Title: CTHT_0066870 (Putative 37S ribosomal protein) in Chaetomium thermophilum

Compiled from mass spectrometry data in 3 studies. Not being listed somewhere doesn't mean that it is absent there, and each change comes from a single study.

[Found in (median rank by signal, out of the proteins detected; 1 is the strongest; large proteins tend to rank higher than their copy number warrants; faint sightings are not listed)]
cultured cells  no. 950 of 5000 (1 study)
mycelium  no. 1100 of 3700 (1 study)

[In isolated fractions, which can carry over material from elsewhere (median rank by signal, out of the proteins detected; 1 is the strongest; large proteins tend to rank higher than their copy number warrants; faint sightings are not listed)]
cultured cells, high-molecular-weight SEC fractions  no. 880 of 3000 (1 study)